## Bos taurus Glucosidase II alpha subunit (GANAB)

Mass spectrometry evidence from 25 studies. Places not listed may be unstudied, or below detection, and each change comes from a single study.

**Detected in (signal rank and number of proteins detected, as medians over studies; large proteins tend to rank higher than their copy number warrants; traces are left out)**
embryo [#63 of 1700 (1 study)]
anterior pituitary [#100 of 3800 (1 study)]
testis [#110 of 4400 (1 study)]
4-6 cell embryo [#76 of 1600 (1 study)]
8-12 cell embryo [#82 of 1600 (1 study)]
corpus luteum [#100 of 1700 (1 study)]
rumen epithelium [#150 of 3000 (1 study)]
granulosa cells [#180 of 4100 (1 study)]
arcuate nucleus [#200 of 4300 (1 study)]
kidney [#220 of 5200 (1 study)]
cumulus cells [#150 of 2100 (1 study)]
submandibular gland [#190 of 3100 (1 study)]
cottage cheese (microbial community with Bos taurus) [#92 of 700 (1 study)]
MDBK cells [#210 of 3100 (1 study)]
MDBK cells (Bos taurus with Caprine alphaherpesvirus 1) [#230 of 3100 (1 study)]
oocytes [#110 of 700 (2 studies, 85 to 140)]
blastocyst [#230 of 2200 (2 studies, 160 to 290)]
myoblasts [#360 of 4800 (1 study)]
kefir (microbial community with Bos taurus) [#100 of 390 (1 study)]
yogurt (microbial community with Bos taurus) [#140 of 580 (1 study)]
Brie cheese (microbial community with Bos taurus) [#220 of 1400 (1 study)]
endometrial epithelial cells [#300 of 1700 (1 study)]
milk [#150 of 410 (2 studies, 85 to 220)]
milk (Bos mutus with Bos taurus) [#150 of 410 (1 study)]
sour cream (microbial community with Bos taurus) [#150 of 400 (1 study)]
milk somatic cells [#490 of 1500 (1 study)]
vitreous humor [#740 of 1200 (1 study)]

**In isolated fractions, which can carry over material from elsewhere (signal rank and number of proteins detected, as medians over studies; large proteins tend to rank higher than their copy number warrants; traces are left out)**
ovarian medulla, decellularized extracellular matrix [#330 of 2200 (1 study)]
oviduct, decellularized extracellular matrix [#460 of 2500 (1 study)]
rod outer segments, membranes [#600 of 2900 (1 study)]
ovarian cortex, decellularized extracellular matrix [#490 of 1900 (1 study)]
endometrium, decellularized extracellular matrix [#540 of 1900 (1 study)]

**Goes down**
culture medium of knee articular cartilage explants from 1-2-week-old calves; mechanical injury vs uninjured: 1.8x (n=3)
culture medium of knee articular cartilage explants from 1-2-week-old calves; injury plus cytokines vs untreated: 1.6x (n=3)

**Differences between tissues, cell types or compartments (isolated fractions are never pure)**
insoluble fraction of lens cortex fiber cells from bovine lenses; outer cortex region 1 vs outer cortex region 2: 4.3x higher (n=4)